**Fxn Frataxin, mitochondrial, Rattus norvegicus**

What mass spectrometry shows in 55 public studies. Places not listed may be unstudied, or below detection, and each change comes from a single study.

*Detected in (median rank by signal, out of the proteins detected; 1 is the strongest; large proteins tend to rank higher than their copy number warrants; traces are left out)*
* kidney tubules; no. 1100 of 5900 (1 study)
* glomerulus; no. 1200 of 6200 (1 study)
* atrial cardiomyocytes; no. 1100 of 4400 (1 study)
* cultured neuronal cells; no. 1400 of 6300 (1 study)
* heart; no. 1400 of 4200 (9 studies, middle half 890 to 2500)
* INS-1 832/13 cells; no. 1200 of 3200 (1 study)
* heart left ventricle; no. 1400 of 3400 (3 studies, 600 to 1400)
* heart ventricle; no. 1100 of 2100 (1 study)
* right ventricle; no. 1900 of 5300 (1 study)
* spinal cord; no. 2000 of 5500 (4 studies, 74 to 3200)
* brain; no. 1700 of 3400 (4 studies, 1500 to 2900)
* bone marrow mesenchymal stromal cells; no. 2500 of 7300 (1 study)
* kidney; no. 1900 of 4000 (6 studies, 1300 to 2500)
* liver; no. 1800 of 3400 (9 studies, middle half 1600 to 2100)
* cerebellar white matter; no. 2200 of 4900 (1 study)
* INS-1 cells; no. 2200 of 4600 (1 study)
* medial prefrontal cortex; no. 2200 of 4500 (1 study)
* skeletal muscle; no. 1600 of 2600 (2 studies, 1000 to 2300)
* nucleus accumbens; no. 2500 of 5900 (2 studies, 2300 to 2700)
* spleen; no. 1700 of 2600 (1 study)
* thymus; no. 2100 of 3800 (1 study)
* cerebellum molecular layer; no. 2400 of 5100 (1 study)
* testis; no. 1800 of 2900 (3 studies, 1800 to 2700)
* lateral septum; no. 2100 of 3800 (1 study)
* neocortex; no. 2000 of 3300 (1 study)
* cortical neurons; no. 2400 of 4700 (1 study)
* hippocampus; no. 2700 of 5200 (6 studies, 2100 to 5700)
* cardiomyocytes; no. 2500 of 4200 (2 studies, 1900 to 3200)
* left atrium; no. 2900 of 5600 (1 study)
* neurointermediate lobe of pituitary; no. 3500 of 7400 (2 studies, 3000 to 4000)
* right atrium; no. 3200 of 5700 (1 study)
* frontal cortex; no. 3500 of 6700 (1 study)
* left ventricle; no. 3300 of 5400 (1 study)
* submandibular gland; no. 3100 of 4700 (1 study)
* trigeminal ganglion; no. 3300 of 4800 (1 study)
* primitive heart tube; no. 4200 of 7100 (1 study)
* heart primordium; no. 4800 of 7200 (1 study)

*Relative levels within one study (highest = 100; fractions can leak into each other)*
* right ventricle 100, left atrium 41, left ventricle 25, right atrium 24
* heart 100, skeletal muscle 50, liver 46, kidney 38, down to lung 7
* kidney 100, skeletal muscle 71, testis 69, lung 39
* angiotumoroids 100, tumor cell spheroids 65, microvascular fragment spheroids 49

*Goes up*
* angiotumoroid (tumor cells plus microvascular fragments) vs tumor cell spheroid — angiotumoroids of primary rat breast tumor cells co-cultured with adipose-derived microvascular fragments in low-attachment culture vs spheroids of primary rat breast tumor cells grown in low-attachment culture — 1.5× (n=4)
* angiotumoroid (tumor cells plus microvascular fragments) vs microvascular fragment spheroid — angiotumoroids of primary rat breast tumor cells co-cultured with adipose-derived microvascular fragments in low-attachment culture vs spheroids of rat adipose-derived microvascular fragments grown in low-attachment culture — 2× (n=4)

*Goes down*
* Tbx18 transduction vs GFP transduction — neonatal rat ventricular myocytes in culture — 1.8× (n=5)

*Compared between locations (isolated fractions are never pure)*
* cardiac fibroblasts vs cardiomyocytes — Rattus norvegicus — quantified only in cardiomyocytes (n=3)
* kidney vs lung — Rattus norvegicus — 5.3× higher (n=8, technical repeats)
* lung vs kidney — Rattus norvegicus — 2.8× lower (n=4)
* right atrium vs right ventricle — heart tissue of rats — 3.7× lower (n=3)